**Arabidopsis thaliana Expansin-A11 (EXPA11) [Q9LNU3]**

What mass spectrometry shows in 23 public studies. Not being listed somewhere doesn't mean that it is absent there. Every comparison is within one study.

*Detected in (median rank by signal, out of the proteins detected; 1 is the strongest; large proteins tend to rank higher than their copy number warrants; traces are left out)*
- shoot  no. 2100 of 6000 (3 studies, 1800 to 3900)
- leaf  no. 1600 of 2600 (3 studies, 200 to 1800)
- seedling  no. 2400 of 5200 (6 studies, 290 to 3900)
- whole plant  no. 2300 of 4600 (3 studies, 1400 to 4100)
- root  no. 2800 of 4800 (3 studies, 2100 to 3800)

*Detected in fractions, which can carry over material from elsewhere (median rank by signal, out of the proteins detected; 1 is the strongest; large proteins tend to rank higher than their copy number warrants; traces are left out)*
- rosette, apoplast  no. 69 of 820 (1 study)
- leaf apoplast, apoplastic fluid  no. 260 of 1400 (2 studies, 230 to 300)
- leaf, cell wall  no. 390 of 2300 (1 study)
- leaf apoplast, apoplastic fluid (Arabidopsis thaliana with Albugo candida)  no. 420 of 2000 (1 study)
- leaf apoplast, apoplastic fluid (Arabidopsis thaliana with Albugo laibachii)  no. 420 of 2000 (1 study)

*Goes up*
- seedlings of Arabidopsis thaliana Col-0 | 150 mM NaCl for 2 days vs untreated, in Col-0 | 3.9x (n=3)

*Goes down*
- leaves of 28-day-old Arabidopsis thaliana plants | pNHP1 line vs wild type | quantified only in Wild type (n=3)
- leaves of 28-day-old Arabidopsis thaliana plants | pNHP2 line vs wild type | quantified only in Wild type (n=3)
- whole seedlings of Arabidopsis thaliana Col-0 grown 3 days in the dark | 72 h white light vs 0 h (etiolated) | 2.9x (n=3)
- whole Arabidopsis thaliana plants | var1-1 mutant vs wild type, under cold stress at 12 °C | quantified only in WT cold (n=3)
- Arabidopsis thaliana Col-0 plants | nitrogen starvation vs control with nitrogen | 5.2x (n=4)
- Arabidopsis thaliana plants | nitrogen starvation vs control with nitrogen, in atg5 knockout | 7x (n=4)
- Arabidopsis thaliana plants | nitrogen starvation vs control with nitrogen, in atg7 knockout | 10x (n=4)
- Arabidopsis thaliana plants | nitrogen starvation vs control with nitrogen, in atg8 nine-gene mutant | 8.9x (n=4)

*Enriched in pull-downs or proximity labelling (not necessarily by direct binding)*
- streptavidin bead pull-downs of nucleoplasmic extracts from aerial parts of 14-day-old Arabidopsis thaliana Col-0 plants | pri-miR159a stem-loop RNA pull-down vs empty beads | 3x (n=4)